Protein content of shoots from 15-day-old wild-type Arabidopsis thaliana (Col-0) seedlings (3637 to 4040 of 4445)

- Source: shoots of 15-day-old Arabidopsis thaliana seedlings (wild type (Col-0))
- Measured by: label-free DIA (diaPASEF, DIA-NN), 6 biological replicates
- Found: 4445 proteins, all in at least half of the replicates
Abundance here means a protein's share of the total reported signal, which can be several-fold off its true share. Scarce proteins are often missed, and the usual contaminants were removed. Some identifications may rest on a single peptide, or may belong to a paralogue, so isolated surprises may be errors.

symbol	accession	name	share (ppm)
HOL3	Q6AWU6	Probable thiol methyltransferase 2	17
VHA-E3	P0CAN7	V-type proton ATPase subunit E3	17
GAUT9	Q9FWA4	Probable galacturonosyltransferase 9	17
POT3	Q9FE38	Potassium transporter 3	17
At5g48900	Q93WF1	Probable pectate lyase 20	17
EXO84B	Q9LTB0	Exocyst complex component EXO84B	17
CPSF160	Q9FGR0	Cleavage and polyadenylation specificity factor subunit 1	17
CTL1	Q9MA41	Chitinase-like protein 1	17
SWA1	O82266	Protein SLOW WALKER 1	17
SSL5	Q9CAZ7	Protein STRICTOSIDINE SYNTHASE-LIKE 5	17
RFC4	Q93ZX1	Replication factor C subunit 4	17
ZFWD2	Q9FNZ1	Zinc finger CCCH domain-containing protein 63	17
CRY1	Q43125	Cryptochrome-1	17
AAO1	Q7G193	Indole-3-acetaldehyde oxidase	17
RICE2	Q9FNG3	Protein RISC-INTERACTING CLEARING 3'-5' EXORIBONUCLEASE 2	17
At4g17270	Q9M0M4	Putative MO25-like protein At4g17270	17
STR18	Q9FKW8	Thiosulfate sulfurtransferase 18	17
UGT85A1	Q9SK82	UDP-glycosyltransferase 85A1	17
FTCD-L	Q9SKT4	Formiminotransferase cyclodeaminase-like protein	17
At3g16560	Q9LUS8	Probable protein phosphatase 2C 40	17
RAP	Q8VZE7	RAP domain-containing protein, chloroplastic	17
GSTF12	Q9FE46	Glutathione S-transferase F12	17
RH51	Q9LIH9	DEAD-box ATP-dependent RNA helicase 51	16
MCCB	Q9LDD8	Methylcrotonoyl-CoA carboxylase beta chain, mitochondrial	16
AAK6	Q9FJI1	Adenylate kinase isoenzyme 6 homolog	16
FOLB2	Q9FM54	Dihydroneopterin aldolase 2	16
GSTU24	Q9SHH6	Glutathione S-transferase U24	16
TOM2AH1	Q9SVU4	Tetraspanin-20	16
At3g15260	Q9LDA7	Probable protein phosphatase 2C 39	16
AAE13	Q8H151	Malonate--CoA ligase	16
HLP	Q93Z17	Large ribosomal subunit protein uL14mz	16
APX6	Q8GY91	Putative L-ascorbate peroxidase 6	16
CYP23	Q8LDR3	Peptidyl-prolyl cis-trans isomerase CYP23	16
CRS2A	Q9FKN4	Chloroplastic group IIB intron splicing facilitator CRS2-A, chloroplastic	16
KEG	Q9FY48	E3 ubiquitin-protein ligase KEG	16
DGK5	Q9C5E5	Diacylglycerol kinase 5	16
At5g16900	C0LGT5	Probable LRR receptor-like serine/threonine-protein kinase At5g16900	16
PUB1	Q9LF41	Probable ubiquitin conjugation factor E4	16
LSH4	Q9LW68	Protein LIGHT-DEPENDENT SHORT HYPOCOTYLS 4	16
PNG1	Q9FGY9	Peptide-N(4)-(N-acetyl-beta-glucosaminyl)asparagine amidase	16
At5g64500	Q9FLG8	Probable sphingolipid transporter spinster homolog 2	16
UPF2	F4IUX6	Regulator of nonsense transcripts UPF2	16
At5g15980	Q8LPF1	Small ribosomal subunit protein mS81 (rPPR8)	16
OFUT15	F4HYR4	O-fucosyltransferase 15	16
REIL2	Q9ZQ18	Cytoplasmic 60S subunit biogenesis factor REI1 homolog 2	16
MSL1	Q8VZL4	Mechanosensitive ion channel protein 1, mitochondrial	16
UGT71C5	Q9FE68	UDP-glycosyltransferase 71C5	16
CCS1	Q9XIA4	Cytochrome c biogenesis protein CCS1, chloroplastic	16
PA200	F4JC97	Proteasome activator subunit 4	16
AOC3	Q9LS01	Allene oxide cyclase 3, chloroplastic	16
OSM34	P50700	Osmotin-like protein OSM34	16
ALPHAC-AD	Q8LPK4	AP-2 complex subunit alpha-2	16
SKP1B	Q9FHW7	SKP1-like protein 1B	16
MIP3	F4IP69	Sec1 family domain-containing protein MIP3	16
BOLA4	Q9LF68	Protein BOLA4, chloroplastic/mitochondrial	16
At2g47250	O22899	Probable pre-mRNA-splicing factor ATP-dependent RNA helicase DEAH3	16
ACLA-2	O22718	ATP-citrate synthase alpha chain protein 2	16
TFIIB1	P48512	Transcription initiation factor IIB-1	16
CBSCBSPB1	Q9FMV3	CBS domain-containing protein CBSCBSPB1	16
SAT5	Q42538	Serine acetyltransferase 5	16
At5g10800	F4KIA8	Protein RRC1-like	16
ISA2	Q8L735	Isoamylase 2, chloroplastic	16
At2g46140	O82355	Desiccation-related protein At2g46140	16
COG6	Q6NMI3	Conserved oligomeric Golgi complex subunit 6	16
ENODL2	Q9T076	Early nodulin-like protein 2	16
CKA1	Q08467	Casein kinase II subunit alpha-1	16
At1g30680	B5X582	Twinkle homolog protein, chloroplastic/mitochondrial	16
PPX1	P48529	Serine/threonine-protein phosphatase PP-X isozyme 1	16
CPK8	Q42438	Calcium-dependent protein kinase 8	16
PRDA1	Q1H5E9	Protein PEP-RELATED DEVELOPMENT ARRESTED 1, chloroplastic	16
PIR	Q5S2C3	Protein PIR	16
NPF8.3	P46032	Protein NRT1/ PTR FAMILY 8.3	16
LAP3	Q8RX72	Leucine aminopeptidase 3, chloroplastic	16
At5g40670	P57758	Cystinosin homolog	16
At2g41900	P93755	Zinc finger CCCH domain-containing protein 30	16
PRA1B4	O80915	PRA1 family protein B4	16
NOA1	Q66GP9	NO-associated protein 1, chloroplastic/mitochondrial	16
NUDT15	Q8GYB1	Nudix hydrolase 15, mitochondrial	16
KAKU4	Q949W6	Protein KAKU4	16
CCB4	Q6NQK9	Protein COFACTOR ASSEMBLY OF COMPLEX C SUBUNIT B CCB4, chloroplastic	16
MSI3	O22469	WD-40 repeat-containing protein MSI3	16
CRK21	Q3E9X6	Cysteine-rich receptor-like protein kinase 21	16
COG7	Q9FGN0	Conserved oligomeric Golgi complex subunit 7	16
THA8	Q9LVW6	Protein THYLAKOID ASSEMBLY 8, chloroplastic	16
UGT71B7	Q9LSY5	UDP-glycosyltransferase 71B7	16
UMK2	Q6NMK6	Probable UMP-CMP kinase 2	16
AN	O23702	C-terminal binding protein AN	16
LCB1	Q94IB8	Long chain base biosynthesis protein 1	15
PMP22	Q9ZS51	Peroxisomal membrane protein PMP22	15
ECA3	Q9SY55	Calcium-transporting ATPase 3, endoplasmic reticulum-type	15
CSLA2	Q9FNI7	Glucomannan 4-beta-mannosyltransferase 2	15
CAR10	Q9ZVF1	Protein C2-DOMAIN ABA-RELATED 10	15
UXT3	Q8RXL8	UDP-xylose transporter 3	15
UEV1A	Q93YP0	Ubiquitin-conjugating enzyme E2 variant 1A	15
DEGP9	Q9FL12	Protease Do-like 9	15
ILP1	Q9FNN3	Transcriptional repressor ILP1	15
XTH31	P93046	Xyloglucan endotransglucosylase/hydrolase protein 31	15
YSL6	Q6R3K6	Probable metal-nicotianamine transporter YSL6	15
At5g02560	Q9LZ46	Probable histone H2A.4	15
ECT4	A0A1P8AS03	YTH domain-containing protein ECT4	15
DPMS1	Q9LM93	Dolichol-phosphate mannosyltransferase subunit 1	15
BAK1	Q94F62	BRASSINOSTEROID INSENSITIVE 1-associated receptor kinase 1	15
4CL2	Q9S725	4-coumarate--CoA ligase 2	15
SBT2.3/SBT2.1	Q9FI12	Subtilisin-like protease SBT2.3	15
COG2	F4JRR1	Conserved oligomeric Golgi complex subunit 2	15
GPT1	Q9M5A9	Glucose-6-phosphate/phosphate translocator 1, chloroplastic	15
CRK19	Q8GWJ7	Cysteine-rich receptor-like protein kinase 19	15
2ODDC23.1	Q84MB6	Homoarginine-6-hydroxylase 2-ODD-C23.1	15
DEK3	Q9SUA1	DEK domain-containing chromatin-associated protein 3	15
At5g58800	Q9LUX9	Probable NAD(P)H dehydrogenase (quinone) FQR1-like 3	15
At1g24800/At1g24881/At1g25055/…	P0DI02	F-box/kelch-repeat protein At1g24800	15
FMOGS-OX5	A8MRX0	Flavin-containing monooxygenase FMO GS-OX5	15
ABCG22	Q93YS4	ABC transporter G family member 22	15
NUP160	Q9C811	Nuclear pore complex protein NUP160	15
SGT1A	Q9SUR9	Protein SGT1 homolog A	15
PLDGAMMA1	Q9T053	Phospholipase D gamma 1	15
NUDT2	Q94B74	Nudix hydrolase 2	15
UPF3	Q9FVW4	Regulator of nonsense transcripts UPF3	15
SYP32	Q9LK09	Syntaxin-32	15
VHA-a1	Q8RWZ7	V-type proton ATPase subunit a1	15
LCMT1	Q8VY08	Leucine carboxyl methyltransferase 1 homolog	15
URH1	Q9SJM7	Uridine nucleosidase 1	15
KDSB	Q9C920	3-deoxy-manno-octulosonate cytidylyltransferase, mitochondrial	15
At5g53180	Q9FGL9	Polypyrimidine tract-binding protein homolog 2	15
TON1B	Q9FQ24	Protein TONNEAU 1b	15
NPC3	Q9SRQ6	Non-specific phospholipase C3	15
GLP10	Q9M263	Germin-like protein subfamily 2 member 4	15
PDL2	Q6QJ72	Pterin-4-alpha-carbinolamine dehydratase 2, mitochondrial	15
KIN5D	Q9LZU5	Kinesin-like protein KIN-5D	15
CCR4-1	Q8W0Z9	Carbon catabolite repressor protein 4 homolog 1	15
VPS41	P93043	Vacuolar protein sorting-associated protein 41 homolog	15
CESA2	O48947	Cellulose synthase A catalytic subunit 2 [UDP-forming]	15
UPL6	Q8RWB8	E3 ubiquitin-protein ligase UPL6	15
LFR	Q9LS90	Armadillo repeat-containing protein LFR	15
At3g07690	Q9S785	Glycerol-3-phosphate dehydrogenase [NAD(+)] At3g07690, cytosolic	15
PAM71-HL	Q9T0H9	Protein PAM71-homolog, chloroplastic	15
CGLD27	Q9FN15	Protein CONSERVED IN THE GREEN LINEAGE AND DIATOMS 27, chloroplastic	15
At1g04970	Q9MAU5	Putative BPI/LBP family protein At1g04970	15
RER1A	O48670	Protein RER1A	15
At5g03905	Q8LCY2	Iron-sulfur assembly protein IscA-like 2, mitochondrial	15
LCD	Q9M1R1	L-cysteine desulfhydrase	15
ISU1	O49627	Iron-sulfur cluster assembly protein 1	15
PRR2	Q9SVP6	Pinoresinol reductase 2	15
ILL1	P54969	IAA-amino acid hydrolase ILR1-like 1	15
RUB2/RUB1	Q8RUC6	Ubiquitin-NEDD8-like protein RUB2	15
HAC1	Q8RUD6	Protein HIGH ARSENIC CONTENT 1, mitochondrial	15
GAUT11	Q949Q1	Hexosyltransferase GAUT11	15
At2g02160	Q9ZUM0	Zinc finger CCCH domain-containing protein 17	15
RGLG4	Q9SAL0	E3 ubiquitin-protein ligase RGLG4	15
At3g19508	Q1G3M2	LYR motif-containing protein At3g19508	15
AAAS	Q8GWR1	Aladin	15
AGD12	Q9FVJ3	ADP-ribosylation factor GTPase-activating protein AGD12	15
At1g20050	O48962	Probable 3-beta-hydroxysteroid-Delta(8),Delta(7)-isomerase	14
RPP3A	Q9SVZ6	Large ribosomal subunit protein P3z	14
GBF1	P42774	G-box-binding factor 1	14
At2g37990	Q9SH88	Ribosome biogenesis regulatory protein homolog	14
At5g42250	Q9FH04	Alcohol dehydrogenase-like 7	14
APY5	Q6NQA8	Probable apyrase 5	14
At4g32940	Q39119	Vacuolar-processing enzyme gamma-isozyme	14
GLY1	Q949Q0	Glycerol-3-phosphate dehydrogenase [NAD(+)] 2, chloroplastic	14
TRPA1	O22765	Tryptophan synthase alpha chain	14
At1g09900	Q3EDF8	Pentatricopeptide repeat-containing protein At1g09900	14
TRM112B	Q9C9R3	Multifunctional methyltransferase subunit TRM112 homolog B	14
RDM16	Q9C7E7	Protein RDM16	14
PNP2	Q9S7G6	Polyribonucleotide nucleotidyltransferase 2, mitochondrial	14
OXA1L	Q9SKD3	Mitochondrial inner membrane protein OXA1-like	14
At1g58280	F4IBB2	Phosphoglycerate mutase-like protein 2	14
DGK7	F4JQ95	Diacylglycerol kinase 7	14
UBC30	Q9FKT3	Ubiquitin-conjugating enzyme E2 30	14
INVA	Q9FXA8	Alkaline/neutral invertase A, mitochondrial	14
EMB1187	O81024	Probable ethanolamine kinase	14
MNS3	Q93Y37	Mannosyl-oligosaccharide 1,2-alpha-mannosidase MNS3	14
CRRSP55	Q9LV60	Cysteine-rich repeat secretory protein 55	14
PAE5	Q9SR22	Pectin acetylesterase 5	14
UGT73B3	Q8W491	UDP-glycosyltransferase 73B3	14
RABA2D	Q9FIF9	Ras-related protein RABA2d	14
ABCB27	Q0WML0	ABC transporter B family member 27	14
YLS8	Q9FE62	Thioredoxin-like protein YLS8	14
TGA2/TGA6	P43273	Transcription factor TGA2	14
RBCX1	Q94AU9	Chaperonin-like RBCX protein 1, chloroplastic	14
GER1	O49213	GDP-L-fucose synthase 1	14
At4g20740	Q9SVH3	Pentatricopeptide repeat-containing protein At4g20740	14
3BETAHSD/D1	Q9FX01	3beta-hydroxysteroid-dehydrogenase/decarboxylase isoform 1	14
RPS7	P92557	Small ribosomal subunit protein uS7m	14
XI-2	Q9LKB9	Myosin-6	14
VPS20.1	Q8GXN6	Vacuolar protein sorting-associated protein 20 homolog 1	14
RTNLB2	Q9SUT9	Reticulon-like protein B2	14
ATJ15	Q9ZSY2	Chaperone protein dnaJ 15	14
COR413PM1	Q9XIM7	Cold-regulated 413 plasma membrane protein 1	14
VPS45	O49048	Vacuolar protein sorting-associated protein 45 homolog	14
SPI	F4HZB2	Protein SPIRRIG	14
COQ5	Q9LVC8	2-methoxy-6-polyprenyl-1,4-benzoquinol methylase, mitochondrial	14
CuAOgamma1	Q8H1H9	Amine oxidase [copper-containing] gamma 1	14
GCP3	Q9FG37	Gamma-tubulin complex component 3	14
CPRD49	Q9SRM5	GDSL esterase/lipase CPRD49	14
PP2A2	Q07098	Serine/threonine-protein phosphatase PP2A-2 catalytic subunit	14
RDL2	Q9LT77	Probable cysteine protease RDL2	14
At5g19150	Q94AF2	ATP-dependent (S)-NAD(P)H-hydrate dehydratase	14
At1g28600	Q94F40	GDSL esterase/lipase At1g28600	14
BSL3	Q9SHS7	Serine/threonine-protein phosphatase BSL3	14
RPT6B	Q94BQ2	26S proteasome regulatory subunit 8 homolog B	14
At1g75040	P28493	Pathogenesis-related protein 5	14
CYP81F4	Q9SZU1	Cytochrome P450 81F4	14
Mge1	Q9FLP3	GrpE protein homolog 1, mitochondrial	14
RABF2A	P31582	Ras-related protein RABF2a	14
UGT73B2	Q94C57	UDP-glucosyl transferase 73B2	14
AHL14	A1L4X7	AT-hook motif nuclear-localized protein 14	14
NRPA2	F4I366	DNA-directed RNA polymerase I subunit 2	14
BSK8	Q9FHD7	Serine/threonine-protein kinase BSK8	14
CRK10	Q8GYA4	Cysteine-rich receptor-like protein kinase 10	14
PPCS1	Q8GXR5	Phosphopantothenate--cysteine ligase 1	14
At4g37920	Q84WN0	Uncharacterized protein At4g37920	13
ERDJ2A	Q0WT48	DnaJ protein ERDJ2A	13
PTI13	B9DFG5	PTI1-like tyrosine-protein kinase 3	13
NUP35	O04326	Nuclear pore complex protein NUP35	13
UKL5	Q9LTY6	Uridine kinase-like protein 5	13
CKL4	Q8LPI7	Casein kinase 1-like protein 4	13
SDH2-2	Q8LB02	Succinate dehydrogenase [ubiquinone] iron-sulfur subunit 2, mitochondrial	13
At5g62930	Q9FM04	GDSL esterase/lipase At5g62930	13
SAL3	Q8GY63	Probable 3'(2'),5'-bisphosphate nucleotidase 3	13
GCS1	F4HTM3	Mannosyl-oligosaccharide glucosidase GCS1	13
At1g22800	O80543	Putative methyltransferase At1g22800, mitochondrial	13
At3g06035	Q84MC0	Uncharacterized GPI-anchored protein At3g06035	13
PER71	Q43387	Peroxidase 71	13
PAL4	Q9SS45	Phenylalanine ammonia-lyase 4	13
MCM4	Q0WVF5	DNA replication licensing factor MCM4	13
BHP	Q93Z30	Serine/threonine-protein kinase 12	13
DGS1	Q8GUK1	Protein DGS1, mitochondrial	13
COBL4	Q9LFW3	COBRA-like protein 4	13
CLC-C	Q96282	Chloride channel protein CLC-c	13
ACP1	P11829	Acyl carrier protein 1, chloroplastic	13
NIT4	P46011	Bifunctional nitrilase/nitrile hydratase NIT4	13
UBC18	Q9FMM0	Probable ubiquitin-conjugating enzyme E2 18	13
YAO	Q9M0V4	U3 snoRNP-associated protein-like YAO	13
CML42	Q9SVG9	Calcium-binding protein CML42	13
SMP2	O23174	Pre-mRNA-splicing factor SLU7-B	13
ADH1	P06525	Alcohol dehydrogenase class-P	13
DRP5A	F4HPR5	Dynamin-related protein 5A	13
RBG6	Q9FZ84	Small ribosomal subunit protein mS86	13
CYS5	Q41916	Cysteine proteinase inhibitor 5	13
RTNLB6	Q6DBN4	Reticulon-like protein B6	13
PER39	Q9SUT2	Peroxidase 39	13
At1g22440	Q9SK87	Alcohol dehydrogenase-like 2	13
At4g36680	Q9M065	Small ribosomal subunit protein mL103 (rPPR7)	13
GN	Q42510	ARF guanine-nucleotide exchange factor GNOM	13
ITPK4	O80568	Inositol 1,3,4-trisphosphate 5/6-kinase 4	13
At4g12130	Q8L733	Putative transferase At4g12130, mitochondrial	13
CAMTA2	Q6NPP4	Calmodulin-binding transcription activator 2	13
XEG113	Q8VXZ5	Arabinosyltransferase XEG113	13
At3g51130	Q9SD33	PHAF1 protein At3g51130	13
SAC8	Q96328	Phosphoinositide phosphatase SAC8	13
PHYB	P14713	Phytochrome B	13
LAX1	Q9LFB2	Auxin transporter-like protein 1	13
MCM6	F4KAB8	DNA replication licensing factor MCM6	13
DCI1	Q9FHR8	Delta(3,5)-Delta(2,4)-dienoyl-CoA isomerase, peroxisomal	13
NAS1	Q9FF79	Nicotianamine synthase 1	13
RMD5	Q9T075	Protein RMD5 homolog	13
TOL6	O80910	TOM1-like protein 6	13
EULS3	Q945P1	Ricin B-like lectin EULS3	13
PRMT12	O82210	Probable protein arginine N-methyltransferase 1.2	13
NUP107	Q8L748	Nuclear pore complex protein NUP107	13
SUN1	Q9FF75	SUN domain-containing protein 1	13
ALIS1	Q9LTW0	ALA-interacting subunit 1	13
At1g04350	P93824	1-aminocyclopropane-1-carboxylate oxidase homolog 6	13
GALAK	Q8VYG2	Galacturonokinase	13
ATI1	O82775	ATG8-interacting protein 1	13
GRH1	Q9ZR12	GRR1-like protein 1	13
PER21	Q42580	Peroxidase 21	13
XDH1	Q8GUQ8	Xanthine dehydrogenase 1	13
ATG18A	Q93VB2	Autophagy-related protein 18a	13
GCS2	Q84M89	Alpha-glucosidase 2	13
VPS25	Q8VZC9	Vacuolar protein sorting-associated protein 25	13
PLP3B	Q8LCV1	Thioredoxin domain-containing protein PLP3B	13
PDIL5-4	Q9T042	Protein disulfide-isomerase 5-4	13
LSM2	Q1H595	Sm-like protein LSM2	13
AHA10	Q43128	ATPase 10, plasma membrane-type	13
RBM25	Q8VY15	RNA-binding motif protein 25	13
At4g31810	Q8RXN4	Small ribosomal subunit protein mS47	13
ELD1	Q9C9Z9	Glycosyltransferase-like KOBITO 1	13
At3g27390	Q8GUM4	Uncharacterized membrane protein At3g27390	12
RH29	O49289	Putative DEAD-box ATP-dependent RNA helicase 29	12
CYP71B26	Q9LTL0	Cytochrome P450 71B26	12
RH10	Q8GY84	DEAD-box ATP-dependent RNA helicase 10	12
NFYB2	Q9FGJ3	Nuclear transcription factor Y subunit B-2	12
MAG5	Q9FGK9	Protein transport protein SEC16A homolog	12
CCZ1B	C0Z274	Vacuolar fusion protein CCZ1 homolog B	12
ORP1C	Q8L751	Oxysterol-binding protein-related protein 1C	12
GPC1	Q9FJB4	Glycerophosphocholine acyltransferase 1	12
UGE2	Q9T0A7	UDP-glucose 4-epimerase 2	12
At1g27190	O04567	Probable inactive receptor kinase At1g27190	12
PWP2	Q8VYZ5	Periodic tryptophan protein 2	12
CSLE1	Q8VZK9	Cellulose synthase-like protein E1	12
At3g07570	Q0WRW8	Cytochrome b561 and DOMON domain-containing protein At3g07570	12
PATL5	Q9M0R2	Patellin-5	12
MSRB3	Q9M0Z6	Peptide methionine sulfoxide reductase B3	12
UGT84A4	O23402	UDP-glycosyltransferase 84A4	12
ASIL1	Q9SYG2	Trihelix transcription factor ASIL1	12
UBP3	O24454	Ubiquitin carboxyl-terminal hydrolase 3	12
UGT75C1	Q0WW21	UDP-glycosyltransferase 75C1	12
LKR/SDH	Q9SMZ4	Alpha-aminoadipic semialdehyde synthase	12
PFK6	Q9M076	ATP-dependent 6-phosphofructokinase 6	12
At1g18250	P50699	Thaumatin-like protein	12
TAP46	Q8LDQ4	PP2A regulatory subunit TAP46	12
IMPDH	P47996	Inosine-5'-monophosphate dehydrogenase 1	12
MitHPPK/DHPS	Q9SZV3	Folate synthesis bifunctional protein, mitochondrial	12
SEC1B	Q9SZ77	Protein transport Sec1b	12
THAL	Q8L3P4	Protein THALLO	12
HDA18	Q8LRK8	Histone deacetylase 18	12
PCR8	Q9M815	Protein PLANT CADMIUM RESISTANCE 8	12
IQD14	Q8LPG9	Protein IQ-DOMAIN 14	12
JAL4	Q9LQ31	Jacalin-related lectin 4	12
DELTA-ADR	Q9C744	AP-3 complex subunit delta	12
ZDP	Q84JE8	Polynucleotide 3'-phosphatase ZDP	12
SCPL45	Q93Y09	Serine carboxypeptidase-like 45	12
NET4B	Q84VY2	Protein NETWORKED 4B	12
At4g00750	Q9ZPH9	Probable methyltransferase PMT15	12
CYTC-2	Q9T0G2	Cytochrome c-2	12
AMT1-1	P54144	Ammonium transporter 1 member 1	12
CKL3	Q93Z18	Casein kinase 1-like protein 3	12
At3g25290	Q9LSE7	Cytochrome b561 and DOMON domain-containing protein At3g25290	12
PPA4	Q9LFF9	Soluble inorganic pyrophosphatase 4	12
SDH7A	Q9C5E8	Succinate dehydrogenase subunit 7A, mitochondrial	12
At4g05090	Q9M0Y6	Putative 3'(2'),5'-bisphosphate nucleotidase, mitochondrial	12
MOS14	Q8GUL2	Transportin MOS14	12
SYD	F4IHS2	Chromatin structure-remodeling complex protein SYD	12
At5g18200	Q9FK51	ADP-glucose phosphorylase	12
EXPB1	Q9SKU2	Expansin-B1	12
TTM1	Q9C9B9	Inorganic pyrophosphatase TTM1	12
HMGA	Q43386	HMG-Y-related protein A	12
NRPB7	P38421	DNA-directed RNA polymerase II subunit 7	12
CRRSP38	Q9LRJ9	Cysteine-rich repeat secretory protein 38	12
ATTI6	O22869	Defensin-like protein 197	12
SGR6	F4IP13	Protein SHOOT GRAVITROPISM 6	12
CESA6	Q94JQ6	Cellulose synthase A catalytic subunit 6 [UDP-forming]	12
TH2	F4KFT7	Bifunctional TH2 protein, mitochondrial	12
At5g58410	Q9FGI1	E3 ubiquitin-protein ligase listerin	12
At1g63010	Q2V4F9	SPX domain-containing membrane protein At1g63010	12
NUP96	Q8LLD0	Nuclear pore complex protein NUP96	12
At1g64390	Q42059	Endoglucanase 6	12
At4g34215	Q8L9J9	Probable carbohydrate esterase At4g34215	11
MPK15	Q9C9U4	Mitogen-activated protein kinase 15	11
ALA3	Q9XIE6	Phospholipid-transporting ATPase 3	11
AIR3	Q9ZSP5	Subtilisin-like protease SBT5.3	11
NUDT16	Q9LHK1	Nudix hydrolase 16, mitochondrial	11
MTACP1	P53665	Acyl carrier protein 1, mitochondrial	11
At5g63180	Q93Z25	Probable pectate lyase 22	11
PIN4	Q8RWZ6	Auxin efflux carrier component 4	11
IPMS2	Q9C550	2-isopropylmalate synthase 2, chloroplastic	11
ABCI20	Q9LZ98	ABC transporter I family member 20	11
NADKC	Q0WUY1	Calmodulin calcium-dependent NAD kinase	11
PER16	Q96518	Peroxidase 16	11
GLO3	Q24JJ8	Peroxisomal (S)-2-hydroxyacid oxidase GLO3	11
MBD11	Q9LW00	Methyl-CpG-binding domain-containing protein 11	11
CDC73	Q9LJ87	Protein CDC73 homolog	11
PME31	Q9LVQ0	Pectinesterase 31	11
NAA20	Q8LGI8	N-terminal acetyltransferase B complex catalytic subunit NAA20	11
WDR26	Q9FNN2	WD repeat-containing protein 26 homolog	11
ANN3	Q9SE45	Annexin D3	11
AERO2	Q7X9I4	Endoplasmic reticulum oxidoreductin-2	11
AAE17	F4KBF3	Probable acyl-activating enzyme 17, peroxisomal	11
HIPP25	O49613	Heavy metal-associated isoprenylated plant protein 25	11
CK1	Q9M9H6	Probable choline kinase 1	11
BIR2	Q9LSI9	Inactive LRR receptor-like serine/threonine-protein kinase BIR2	11
BSK5	Q9FIL1	Serine/threonine-protein kinase BSK5	11
CSLG3	Q0WVN5	Cellulose synthase-like protein G3	11
OPR2	Q8GYB8	12-oxophytodienoate reductase 2	11
FKBP42	Q9LDC0	Peptidyl-prolyl cis-trans isomerase FKBP42	11
EXLB1	O23547	Expansin-like B1	11
THO1	Q93VM9	THO complex subunit 1	11
CYP21-1	O49605	Peptidyl-prolyl cis-trans isomerase CYP21-1	11
WIN2	Q8RXV3	Probable protein phosphatase 2C 59	11
RLM3	Q9FT77	Disease resistance protein RLM3	11
CIPK21	Q94CG0	CBL-interacting serine/threonine-protein kinase 21	11
GRF11	Q9S9Z8	14-3-3-like protein GF14 omicron	11
STP4	Q39228	Sugar transport protein 4	11
HRD3A	Q9LM25	ERAD-associated E3 ubiquitin-protein ligase component HRD3A	11
At2g43590	O24658	Endochitinase At2g43590	11
GATA24/GATA28	Q8GXL7	GATA transcription factor 24	11
RPN8B	Q9C774	26S proteasome non-ATPase regulatory subunit 7 homolog B	11
RFC1	Q9C587	Replication factor C subunit 1	11
P4H11	Q9SZT0	Probable prolyl 4-hydroxylase 11	11
TPS9	Q9LRA7	Probable alpha,alpha-trehalose-phosphate synthase [UDP-forming] 9	11
PGL5	Q8LEV7	Probable 6-phosphogluconolactonase 5	11
SCPL48	Q56WF8	Serine carboxypeptidase-like 48	11
CER3	Q8H1Z0	Very-long-chain aldehyde decarbonylase CER3	11
CEP3	Q9STL5	KDEL-tailed cysteine endopeptidase CEP3	11
RLP51	Q9SN38	Receptor-like protein 51	11
At5g09450	Q94B59	Pentatricopeptide repeat-containing protein At5g09450, mitochondrial	11
PME51	Q9LXD9	Probable pectinesterase/pectinesterase inhibitor 51	11
RAP74	Q9SU25	Transcription initiation factor IIF subunit alpha	11
SDN3	Q8RXK2	Small RNA degrading nuclease 3	11
TGD4	Q9M903	Protein TRIGALACTOSYLDIACYLGLYCEROL 4, chloroplastic	11
RPI4	Q9FI13	Probable ribose-5-phosphate isomerase 4, chloroplastic	11
KAI2	Q9SZU7	Probable esterase KAI2	11
PER10	Q9FX85	Peroxidase 10	11
SKIP16	Q9LND7	F-box protein SKIP16	11
At2g34850	O64749	Putative UDP-arabinose 4-epimerase 2	11
TIP3-2/TIP3-1	O22588	Probable aquaporin TIP3-2	11
MIP2	Q9FIN7	MAG2-interacting protein 2	11
LIS	O22212	U4/U6 small nuclear ribonucleoprotein PRP4-like protein	11
PVA22	B9DHD7	Vesicle-associated protein 2-2	11
MSRA5	Q9SL43	Peptide methionine sulfoxide reductase A5	11
OFUT39/OFUT31	Q0WUZ5	O-fucosyltransferase 39	11
CERK1	A8R7E6	Chitin elicitor receptor kinase 1	11